PHAF1, Phagosome assembly factor 1, Sus scrofa

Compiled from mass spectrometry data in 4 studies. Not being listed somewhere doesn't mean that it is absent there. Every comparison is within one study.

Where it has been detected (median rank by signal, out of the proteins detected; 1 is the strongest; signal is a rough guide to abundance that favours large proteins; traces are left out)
caudate nucleus: rank 2300 of 5100 (1 study)
lung: rank 3500 of 6100 (1 study)
cerebral cortex: rank 3100 of 4600 (1 study)
pituitary gland: rank 4300 of 6400 (1 study)
pancreatic ductal organoids: rank 5600 of 8300 (1 study)